**LOC100817823, NADP-dependent oxidoreductase domain-containing protein, Glycine max**

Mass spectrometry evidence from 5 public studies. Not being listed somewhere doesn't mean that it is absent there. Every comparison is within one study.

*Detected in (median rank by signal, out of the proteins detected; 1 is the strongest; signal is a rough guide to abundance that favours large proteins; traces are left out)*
• leaf  no. 690 of 1800 (4 studies, 440 to 920)
• leaf (Glycine max with Tetranychus urticae)  no. 480 of 840 (1 study)
• alternative protein food  no. 2100 of 4300 (1 study)